## Mytilus galloprovincialis Large ribosomal subunit protein P2 (p2) [B6ZCB1]

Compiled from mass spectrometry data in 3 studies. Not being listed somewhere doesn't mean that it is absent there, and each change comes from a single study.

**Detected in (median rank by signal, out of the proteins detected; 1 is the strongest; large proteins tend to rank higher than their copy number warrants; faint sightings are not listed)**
* hemocytes [#200 of 1100 (1 study)]
* oocytes [#410 of 2700 (1 study)]
* gill [#490 of 3600 (1 study)]